Title: Tyrosine-protein phosphatase non-receptor type 20 (Ptpn20) in Mus musculus

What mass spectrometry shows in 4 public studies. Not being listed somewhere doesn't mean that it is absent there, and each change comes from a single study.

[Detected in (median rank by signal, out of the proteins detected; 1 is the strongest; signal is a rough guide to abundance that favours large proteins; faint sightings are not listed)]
round spermatids | rank 3200 of 7000 (1 study)
testis | rank 4700 of 7200 (2 studies, 3800 to 5700)

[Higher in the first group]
early pachytene vs zygotene spermatocytes — sorted male germ cells from mouse testis — quantified only in Early pachytene (n=3)
early diplotene vs late pachytene spermatocytes — sorted male germ cells from mouse testis — 2.1-fold (n=3)

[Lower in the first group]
zygotene vs leptotene spermatocytes — sorted male germ cells from mouse testis — quantified only in Leptotene (n=3)
NHWD870 (4 mg/kg, 3 weeks) vs untreated — testis of six-week-old male C57 mice — 1.9-fold (n=3)